Title: Chlamydomonas reinhardtii CHLRE_08g359350v5 (Biotin carboxylase)

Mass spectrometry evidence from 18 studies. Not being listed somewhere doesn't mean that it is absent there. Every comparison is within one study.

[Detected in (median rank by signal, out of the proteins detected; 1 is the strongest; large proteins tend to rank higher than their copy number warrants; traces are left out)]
  cultured cells  no. 87 of 2300 (15 studies, middle half 60 to 150)

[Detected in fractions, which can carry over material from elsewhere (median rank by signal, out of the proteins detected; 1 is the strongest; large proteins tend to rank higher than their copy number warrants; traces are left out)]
  cultured cells, membranes  no. 46 of 1800 (1 study)
  cultured cells, thylakoids  no. 180 of 2200 (1 study)

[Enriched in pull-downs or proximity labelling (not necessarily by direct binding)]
  uL5c-HA pull-down vs untagged control, both after 15 min at 40 °C, in anti-HA pull-downs of plastid ribosomes (uL5c-HA) from Chlamydomonas reinhardtii CC-1690 cells vs anti-HA pull-downs from Chlamydomonas reinhardtii CC-1690 cells without HA-tagged protein: 6.3× (n=3)